**SHexCer 18:1;O2/24:2;O**

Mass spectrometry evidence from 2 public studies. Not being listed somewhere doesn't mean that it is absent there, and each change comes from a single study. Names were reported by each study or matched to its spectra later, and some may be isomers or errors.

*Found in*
- cerebrum (Mus musculus) [2 studies]
- spinal cord (Mus musculus) [1 study]

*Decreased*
- sulfatide deficiency vs control — cerebrum of adult CST fl/fl mice — 2.5× (n=6)
- sulfatide deficiency vs control, both Trem2 knockout — cerebrum of adult CST fl/fl mice — 2.6× (n=4)